sppA (Putative signal peptide peptidase SppA), Bacillus subtilis

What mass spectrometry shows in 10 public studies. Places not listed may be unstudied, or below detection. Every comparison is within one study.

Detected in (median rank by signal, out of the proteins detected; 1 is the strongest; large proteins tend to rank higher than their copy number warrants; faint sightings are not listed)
cultured cells [no. 580 of 1700 (7 studies, 380 to 910)]
pellicle biofilm [no. 940 of 2500 (1 study)]
spores [no. 820 of 1500 (2 studies, 790 to 840)]

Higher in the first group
Bacillus subtilis strain 168 (KM0) cells grown in mineral salt medium | 75 g/L surfactin (10 min) vs untreated | 1.8x (n=3)
Bacillus subtilis PY79 wild-type cells | 3% ethanol (60 min) vs untreated | 3.5x (n=3)
Bacillus subtilis PY79 cells with clean deletion of rsbRA-rsbS and all other stressosome components | 3% ethanol (60 min) vs untreated, in stressosome deletion strain | 2.5x (n=3)
Bacillus subtilis PY79 cells with stop codons in rsbRA and rsbS and deletion of other stressosome components | 3% ethanol (60 min) vs untreated, in rsbRA/rsbS stop-codon strain | 2.6x (n=3)

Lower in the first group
Bacillus subtilis 168 cells grown in LB | ymcA deletion vs wild type, late exponential phase | 1.5x (n=4)
Bacillus subtilis 168 cells grown in LB | ymcA deletion vs (p)ppGpp0 parent, late exponential phase | 2x (n=4)